# Rattus norvegicus Neuralized-like protein 4 (Neurl4)

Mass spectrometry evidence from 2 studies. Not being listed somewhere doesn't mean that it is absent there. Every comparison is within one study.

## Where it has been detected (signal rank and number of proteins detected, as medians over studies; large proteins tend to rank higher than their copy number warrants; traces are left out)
  INS-1E cells  rank 4900 of 10000 (1 study)

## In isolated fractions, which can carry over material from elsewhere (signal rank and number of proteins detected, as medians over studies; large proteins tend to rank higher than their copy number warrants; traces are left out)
  INS-1E cells, nucleus  rank 2100 of 9300 (1 study)

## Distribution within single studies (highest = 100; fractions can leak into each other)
  fractions of INS-1E cells: nucleus 100, membranes 29, whole 22, cytoplasm 14

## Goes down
  rat INS-1E insulinoma cells; thapsigargin 200 nM (16 h) vs untreated: 1.5-fold (n=2)
  rat INS-1E insulinoma cells; thapsigargin 200 nM (24 h) vs untreated: 1.6-fold (n=2)

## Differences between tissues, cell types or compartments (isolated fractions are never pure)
  Rattus norvegicus INS-1E cells; cytoplasm vs total lysate: 2-fold lower (n=3)
  Rattus norvegicus INS-1E cells; nucleus vs total lysate: 4.3-fold higher (n=3)